**Drosophila melanogaster Sodium/potassium-transporting ATPase subunit beta-1 (nrv1) [Q24046]**

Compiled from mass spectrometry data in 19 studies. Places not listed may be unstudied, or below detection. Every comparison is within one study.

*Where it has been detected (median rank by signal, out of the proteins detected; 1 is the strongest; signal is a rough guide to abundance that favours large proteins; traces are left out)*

• head; rank 600 of 4600 (4 studies, 350 to 700)
• whole body; rank 510 of 3100 (3 studies, 430 to 530)
• female reproductive tract; rank 380 of 1700 (1 study)
• male accessory gland; rank 390 of 1500 (1 study)
• prepupa; rank 840 of 6900 (1 study)
• larva; rank 970 of 5100 (2 studies, 570 to 1400)
• trachea; rank 380 of 700 (1 study)
• flight muscle; rank 680 of 2200 (1 study)
• S2R+ cells; rank 950 of 4200 (1 study)
• midgut; rank 580 of 1400 (3 studies, 280 to 600)
• testis; rank 3000 of 5700 (1 study)

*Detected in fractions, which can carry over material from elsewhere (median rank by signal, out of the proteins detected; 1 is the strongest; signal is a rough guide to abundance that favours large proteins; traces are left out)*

• Kc167 cells, nucleus; rank 360 of 3600 (1 study)
• L2-4 cells, membranes; rank 390 of 3900 (1 study)
• L2-4 cells, final pellet; rank 460 of 3300 (1 study)
• S2 cells, lipid droplets; rank 560 of 4100 (1 study)
• L2-4 cells, cytoplasm; rank 690 of 3300 (1 study)
• L2-4 cells, soluble nuclear extract; rank 870 of 3800 (1 study)

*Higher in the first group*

• POLγ exonuclease-deficient mtDNA mutator vs tamas wild-type control — fat body of third instar Drosophila melanogaster larvae — 1.6-fold (n=4)

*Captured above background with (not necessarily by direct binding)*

• active TurboID-Rab2 Q65L vs inactive TurboID-Rab2 S20N — streptavidin pull-downs of biotinylated proteins from flies with pan-neuronal expression of TurboID-Rab2 — 2.4-fold (n=4)